## ANK_REP_REGION domain-containing protein (PSMD10) in Gallus gallus [F1P1R3]

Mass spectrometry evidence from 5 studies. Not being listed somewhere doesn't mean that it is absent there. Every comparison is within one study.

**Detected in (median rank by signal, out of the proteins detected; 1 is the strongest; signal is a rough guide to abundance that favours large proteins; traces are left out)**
chondrogenic micromass culture | #2000 of 5900 (1 study)
brain | #2100 of 6300 (1 study)
DT40 cells | #2300 of 4100 (1 study)
midbrain | #3400 of 5800 (1 study)

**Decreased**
day 15 vs day 1 of chondrogenic culture, in chondrogenic micromass cultures from chicken embryonic limb bud chondroprogenitor cells: 4.1-fold (n=3)
day 6 vs day 1 of chondrogenic culture, in chondrogenic micromass cultures from chicken embryonic limb bud chondroprogenitor cells: 2.6-fold (n=3)

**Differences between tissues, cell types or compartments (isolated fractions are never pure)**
migrasomes (trypsin) vs cell body, in Gallus gallus embryo cells: 1.5-fold lower (n=2)